**Metabolites identified on agar plates of Amycolatopsis japonicum grown with soil strain Sp44**

Amycolatopsis japonicum is a soil actinomycete known for making ethylenediaminedisuccinic acid (EDDS), a biodegradable metal chelator produced when zinc is scarce. Here it was grown on agar plates together with a soil isolate called Sp44, to study how the two strains interact chemically. Material sampled across the plates was profiled by untargeted LC-MS/MS, and compounds were named by matching fragment spectra to public libraries.

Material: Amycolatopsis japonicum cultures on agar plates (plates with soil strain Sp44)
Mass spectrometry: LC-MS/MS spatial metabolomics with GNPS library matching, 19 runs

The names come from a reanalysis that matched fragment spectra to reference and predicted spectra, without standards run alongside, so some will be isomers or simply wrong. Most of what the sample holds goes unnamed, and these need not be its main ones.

gamma-Glutamylmethionine	seen in 19 of 19 runs
EDDS	seen in 18 of 19 runs
Lumichrome	seen in 17 of 19 runs
N-Acetyltryptophan	seen in 17 of 19 runs
5-Hydroxyectoine	seen in 16 of 19 runs
gamma-Glutamylglutamic acid	seen in 16 of 19 runs
N6-Succinyladenosine	seen in 16 of 19 runs
Pantothenic acid	seen in 13 of 19 runs
cyclo(Tyr-Pro)	seen in 10 of 19 runs
pyroGlu-Pro	seen in 10 of 19 runs
2,5-Bis(acetylamino)pentanoic acid	seen in 9 of 19 runs
Trp-Phe	seen in 9 of 19 runs
Phenylalanyl-tryptophan	seen in 8 of 19 runs
Monactin	seen in 7 of 19 runs
N6-Threonylcarbamoyladenosine	seen in 6 of 19 runs
Ser-Tyr	seen in 5 of 19 runs
Asp-Phe	seen in 4 of 19 runs
Dinactin	seen in 4 of 19 runs
N,N'-Diacetylcystine	seen in 4 of 19 runs
Trp-Trp	seen in 4 of 19 runs
Tyrosyl-proline	seen in 4 of 19 runs
Thr-Phe	seen in 3 of 19 runs
Trinactin	seen in 3 of 19 runs
Tyrosyl-Valine	seen in 3 of 19 runs
5'-Methylthioinosine	seen in 2 of 19 runs
gamma-Glutamylalanine	seen in 2 of 19 runs
Glu-Tyr	seen in 2 of 19 runs
N,N'-Diacetylcadaverine	seen in 2 of 19 runs

EDDS was identified in nearly every run, consistent with active production by A. japonicum. Other recurring compounds include the osmolyte 5-hydroxyectoine, the riboflavin breakdown product lumichrome, nactin ionophores, the cyclic dipeptide cyclo(Tyr-Pro), and many linear and gamma-glutamyl dipeptides. Because the plates hold two organisms, individual compounds cannot be assigned to either strain from this list alone.